DNAJC9 (J domain-containing protein), Gallus gallus

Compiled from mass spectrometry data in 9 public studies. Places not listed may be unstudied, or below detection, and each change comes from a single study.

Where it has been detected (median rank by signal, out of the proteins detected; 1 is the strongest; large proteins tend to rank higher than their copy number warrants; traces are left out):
  midbrain | #770 of 5800 (1 study)
  DT40 cells | #920 of 5100 (2 studies, 560 to 1300)
  chondrogenic micromass culture | #1000 of 5900 (1 study)
  bursa of Fabricius (Gallus gallus with Reticuloendotheliosis virus) | #1600 of 5600 (1 study)
  embryonic fibroblasts | #1200 of 2300 (1 study)
  liver | #2900 of 5300 (1 study)
  brain | #3800 of 6300 (1 study)

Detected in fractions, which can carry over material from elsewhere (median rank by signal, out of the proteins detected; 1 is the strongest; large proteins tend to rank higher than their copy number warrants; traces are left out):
  DT40 cells, chromatin | #300 of 4200 (1 study)

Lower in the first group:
  chondrogenic micromass cultures from chicken embryonic limb bud chondroprogenitor cells; day 15 vs day 1 of chondrogenic culture: 3.7-fold (n=3)
  chondrogenic micromass cultures from chicken embryonic limb bud chondroprogenitor cells; day 6 vs day 1 of chondrogenic culture: 2.7-fold (n=3)

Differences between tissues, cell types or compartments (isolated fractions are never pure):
  Gallus gallus embryo cells; migrasomes (collagen) vs cell body: 1.7-fold lower (n=3)
  Gallus gallus embryo cells; migrasomes (trypsin) vs cell body: 1.6-fold lower (n=2)